== DPY30, Uncharacterized protein in Cavia porcellus [H0V7L1] ==

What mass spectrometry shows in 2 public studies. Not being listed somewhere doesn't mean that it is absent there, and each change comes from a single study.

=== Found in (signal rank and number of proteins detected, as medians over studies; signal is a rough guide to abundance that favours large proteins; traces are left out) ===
retina — #2100 of 6600 (1 study)
sclera — #3600 of 6100 (1 study)
choroid — #3900 of 6700 (1 study)

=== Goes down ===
left ventricle free wall of guinea pig hearts | aortic constriction plus isoproterenol heart failure vs sham control | 1.7× (n=4)